TIC20-V, Protein TIC 20-v, chloroplastic in Arabidopsis thaliana

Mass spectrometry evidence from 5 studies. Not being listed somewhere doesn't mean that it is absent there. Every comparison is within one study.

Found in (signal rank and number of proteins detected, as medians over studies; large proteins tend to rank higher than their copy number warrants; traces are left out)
* shoot [no. 790 of 6100 (2 studies, 650 to 930)]
* whole plant [no. 2300 of 4300 (1 study)]

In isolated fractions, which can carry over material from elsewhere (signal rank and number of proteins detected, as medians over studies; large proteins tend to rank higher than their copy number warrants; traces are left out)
* shoot, thylakoids [no. 230 of 2600 (1 study)]

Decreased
* Arabidopsis thaliana Col-0 plants; nitrogen starvation vs control with nitrogen: 7.7x (n=4)